# Optn – Optineurin in Rattus norvegicus

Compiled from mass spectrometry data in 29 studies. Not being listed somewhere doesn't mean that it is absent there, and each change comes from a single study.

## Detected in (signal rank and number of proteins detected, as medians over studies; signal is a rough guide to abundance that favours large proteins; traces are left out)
NR8383 cells; no. 1200 of 6000 (1 study)
heart; no. 900 of 2100 (5 studies, 660 to 1300)
right atrium; no. 1700 of 5700 (1 study)
spleen; no. 1200 of 2600 (1 study)
left atrium; no. 1900 of 5600 (1 study)
spinal cord; no. 2100 of 6000 (2 studies, 860 to 3300)
left ventricle; no. 2200 of 5400 (1 study)
lateral septum; no. 1900 of 3800 (1 study)
prostate; no. 2000 of 3900 (1 study)
INS-1 cells; no. 2400 of 5000 (1 study)
right ventricle; no. 2500 of 5300 (1 study)
lung; no. 2800 of 6400 (2 studies, 690 to 4800)
testis; no. 2300 of 4200 (2 studies, 870 to 3600)
liver; no. 2200 of 3700 (5 studies, 680 to 4100)
neurointermediate lobe of pituitary; no. 3000 of 7400 (2 studies, 2300 to 3800)
cardiomyocytes; no. 2500 of 4700 (2 studies, 1900 to 3000)
trigeminal ganglion; no. 2500 of 4800 (1 study)
skeletal muscle; no. 2200 of 3400 (1 study)
kidney; no. 3400 of 7300 (3 studies, 940 to 3800)
frontal cortex; no. 2800 of 4800 (1 study)
Sertoli cells; no. 2700 of 4400 (1 study)
brain; no. 3200 of 5500 (2 studies, 860 to 5500)
bone marrow mesenchymal stromal cells; no. 4400 of 7300 (1 study)

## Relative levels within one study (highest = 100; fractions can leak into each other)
heart 100, liver 87, lung 64, brain 63, down to spleen 32

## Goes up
3 days of differentiation vs undifferentiated myoblasts — membrane-enriched fraction of rat L6 myoblast cell line differentiated into myotubes — 1.5x (n=3)
7-day myotubes vs undifferentiated myoblasts — membrane-enriched fraction of rat L6 myoblast cell line differentiated into myotubes — 2.2x (n=3)

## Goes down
thapsigargin 200 nM (24 h) vs untreated — rat INS-1E insulinoma cells — 1.3x (n=2)

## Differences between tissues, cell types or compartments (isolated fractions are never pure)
right atrium vs right ventricle — heart tissue of rats — 2x higher (n=3)
leg muscle vs kidney — Rattus norvegicus — 2.9x higher (n=4)

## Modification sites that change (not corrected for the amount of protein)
S185 phosphorylation (Q8R5M4): aripiprazole vs untreated — differentiated rat L6 myotubes — 3.5x higher (n=4)
S185 phosphorylation (Q8R5M4): AICAR and A-769662 vs untreated — differentiated rat L6 myotubes — 2x higher (n=3)
S185 phosphorylation (Q8R5M4): hyperosmotic stress vs untreated — differentiated rat L6 myotubes — 2.8x higher (n=3)
S188 phosphorylation (Q8R5M4): DNP vs untreated — differentiated rat L6 myotubes — 2x higher (n=4)
S188 phosphorylation (Q8R5M4): aripiprazole vs untreated — differentiated rat L6 myotubes — 7.3x higher (n=4)
S188 phosphorylation (Q8R5M4): hyperosmotic stress vs untreated — differentiated rat L6 myotubes — 2.8x higher (n=3)
S217 phosphorylation (Q8R5M4): hyperosmotic stress vs untreated — differentiated rat L6 myotubes — 2.2x higher (n=3)
S346 phosphorylation (Q8R5M4): DNP vs untreated — differentiated rat L6 myotubes — 5.2x higher (n=4)
S346 phosphorylation (Q8R5M4): hyperosmotic stress vs untreated — differentiated rat L6 myotubes — 10x higher (n=3)
S557 phosphorylation (Q8R5M4): aripiprazole vs untreated — differentiated rat L6 myotubes — 5.4x higher (n=4)
T348 phosphorylation (Q8R5M4): aripiprazole vs untreated — differentiated rat L6 myotubes — quantified only in aripiprazole (n=4)